Title: Polar metabolites in human MiaPaCa-2 pancreatic cancer cells in standard culture

MiaPaCa-2 is a widely used human pancreatic ductal adenocarcinoma cell line. These cells were grown in ordinary DMEM, whose cystine supply is far above what tumours typically see. They were extracted with cold 80% methanol, and the polar metabolites were measured by targeted HILIC LC-MS/MS. They are the reference condition for a study of long-term adaptation to low cystine.

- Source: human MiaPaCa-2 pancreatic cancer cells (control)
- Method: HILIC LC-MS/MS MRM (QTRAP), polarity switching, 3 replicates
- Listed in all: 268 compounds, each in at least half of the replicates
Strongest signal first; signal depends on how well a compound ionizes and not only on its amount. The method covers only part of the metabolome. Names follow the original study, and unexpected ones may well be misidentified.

1. Phosphorylcholine
2. Glycerophosphocholine
3. myo-Inositol
4. Creatine
5. Leucine or Isoleucine
6. Pipecolic acid
7. Glutamine
8. Proline
9. CAR 2:0
10. Glutamic acid
11. Taurine
12. Phenylalanine
13. Glutathione disulfide
14. Threonine
15. ATP
16. Glycerol 3-phosphate
17. Glutathione
18. Pantothenic acid
19. Citric acid or Isocitric acid
20. Betaine
21. N-Acetylalanine
22. UTP
23. Inosine
24. Pyrophosphate
25. Histidine
26. Malic acid
27. Carnitine
28. Sarcosine
29. Alanine
30. Citric acid
31. AMP
32. ADP
33. Serine
34. Aspartic acid
35. Tyrosine
36. Lactic acid
37. 2-Oxoglutaric acid
38. Arginine
39. Hexose phosphate
40. S-Adenosylhomocysteine
41. UDP-glucose
42. Tryptophan
43. NAD+
44. Pyridoxine
45. Methionine
46. UDP
47. UDP-N-acetylglucosamine
48. 2-Hydroxyglutaric acid
49. Fumaric acid
50. 2-Oxoisovaleric acid
51. Maleic acid
52. Adenine
53. Nicotinamide
54. NMN
55. Carbamoyl phosphate
56. S-Adenosylmethionine
57. Cystathionine
58. GTP
59. 3-Phosphoglyceric acid
60. S-Methylcysteine
61. Fructose 1,6-bisphosphate
62. Pyroglutamic acid
63. Valine
64. Methylhistidine
65. N6-Acetyllysine
66. Dihydroxyacetone phosphate
67. Acetyllysine
68. Uracil
69. Guanidoacetic acid
70. Ribose phosphate
71. Citraconic acid
72. Choline
73. CMP
74. CTP
75. Thiamine
76. Xanthine
77. Xanthosine
78. IDP
79. Asparagine
80. Hydroxyproline
81. 2-Aminooctanoic acid
82. Lysine
83. Phosphocreatine
84. Phosphoenolpyruvic acid
85. Sedoheptulose 1,7-bisphosphate
86. Methylmalonic acid
87. Anthranilic acid
88. UDP-glucuronic acid
89. 4-Aminobenzoic acid
90. Succinic acid
91. NADP+
92. Thiamine pyrophosphate
93. 2,3-Bisphosphoglyceric acid
94. 1,3-Bisphosphoglyceric acid
95. Glucose 6-phosphate
96. N-Acetylaspartic acid
97. Adenosine
98. Allantoin
99. Fructose 6-phosphate
100. 2-Isopropylmalic acid
101. Creatinine
102. IMP
103. Cholesterol
104. Cholesterol sulfate
105. 4-Hydroxybenzoic acid
106. Citramalic acid
107. Hydroxyisocaproic acid
108. N-Acetylglucosamine 1-phosphate
109. Geranyl pyrophosphate
110. Gluconic acid
111. Purine
112. GMP
113. Glucose 1-phosphate
114. Argininosuccinic acid
115. Trehalose 6-phosphate
116. Kynurenic acid
117. Glyceric acid
118. Hydroxyphenylacetic acid
119. Indole
120. Xanthurenic acid
121. Acetylphosphate
122. dTTP
123. Itaconic acid
124. Putrescine
125. Aconitic acid
126. 4-Pyridoxic acid
127. Glyceraldehyde 3-phosphate
128. Dimethylglycine
129. N-Acetylglutamic acid
130. Dihydroorotic acid
131. UMP
132. PRPP
133. 2-Oxobutanoic acid
134. Shikimic acid
135. CDP
136. Urea
137. Nicotinic acid
138. Erythrose 4-phosphate
139. Acetoacetic acid
140. Oxaloacetic acid
141. GDP
142. Orotic acid
143. Phenyllactic acid
144. Ornithine
145. Allantoic acid
146. dTDP
147. Dimethylarginine
148. Guanosine pentaphosphate
149. Hypoxanthine
150. dCTP
151. GABA
152. Aminoadipic acid
153. cAMP
154. Indole-3-carboxylic acid
155. Methionine sulfoxide
156. Deoxyribose phosphate
157. dATP
158. Citrulline
159. Cytosine
160. 2-Dehydrogluconic acid
161. 3-Methylphenylacetic acid
162. O-Acetylserine
163. 2-Oxohexanoic acid
164. Isocitric acid
165. Betaine aldehyde
166. Glucosamine
167. dAMP
168. Adenosine 5'-phosphosulfate
169. Coenzyme A
170. 6-Phosphogluconic acid
171. Carbamoylaspartic acid
172. dTMP
173. Phosphoserine
174. Biotin
175. Indoleacrylic acid
176. Thiamine monophosphate
177. Glucaric acid
178. Guanosine
179. FAD
180. Quinolinic acid
181. Acadesine
182. N-Carbamoylaspartic acid
183. Ascorbic acid
184. Guanine
185. Spermidine
186. Homocysteine
187. CDP-choline
188. dCDP
189. Imidazoleacetic acid
190. dUMP
191. 2,3-Dihydroxybenzoic acid
192. Uric acid
193. Gluconolactone
194. Kynurenine
195. 2-Oxo-4-methylthiobutanoic acid
196. Homoserine
197. S-Ribosylhomocysteine
198. Ethanolamine
199. Atrolactic acid
200. CDP-ethanolamine
201. NADH
202. 3-Hydroxybutyric acid
203. Uridine
204. XMP
205. 6-Phosphogluconolactone
206. N-Acetylglucosamine
207. dUTP
208. Glycolic acid
209. Farnesyl pyrophosphate
210. Cytidine
211. AICAR
212. Acetyl-CoA
213. Thymine
214. N-Acetylspermidine
215. HMG-CoA
216. Lipoic acid
217. 5-Methyltetrahydrofolic acid
218. Riboflavin
219. Shikimate 3-phosphate
220. Deoxyguanosine
221. FMN
222. Cysteine
223. N-Acetylglutamine
224. Glucosamine 6-phosphate
225. Dephospho-CoA
226. 4-Phosphopantothenic acid
227. N-Acetylspermine
228. NADPH
229. Cystine
230. dCMP
231. 5-Methoxytryptophan
232. Flavone
233. Orotidine 5'-phosphate
234. Nicotinamide riboside
235. Pyruvic acid
236. Pyridoxamine
237. Trehalose or Sucrose
238. ADP-glucose
239. Homocysteic acid
240. Retinoic acid
241. Folic acid
242. Taurodeoxycholic acid
243. Deoxyinosine
244. 3-Methylthiopropionic acid
245. 7-Methylguanosine
246. Thymidine
247. dGMP
248. Spermine
249. Deoxyadenosine
250. Histidinol
251. Phenylpyruvic acid
252. 1-Methyladenosine
253. Methylnicotinamide
254. Cholic acid
255. Deoxyuridine
256. N-Acetylputrescine
257. Glucosamine 1-phosphate
258. N-Acetylornithine
259. Hydroxyphenylpyruvic acid
260. Cyclic di-GMP
261. 7,8-Dihydrofolic acid
262. Prephenic acid
263. Succinyl-CoA
264. Glycine
265. Diiodothyronine
266. Cellobiose
267. S-Adenosylmethioninamine
268. Cysteine sulfinic acid

Choline-pathway intermediates lead the list, with phosphocholine and glycerophosphocholine ranking high alongside myo-inositol, creatine and free amino acids such as leucine/isoleucine, glutamine and proline. Glutathione disulfide ranks about as high as reduced glutathione, which often reflects oxidation during extraction rather than the state inside living cells. Peak areas from targeted transitions differ in response between compounds, so ranks across chemically different metabolites are only approximate.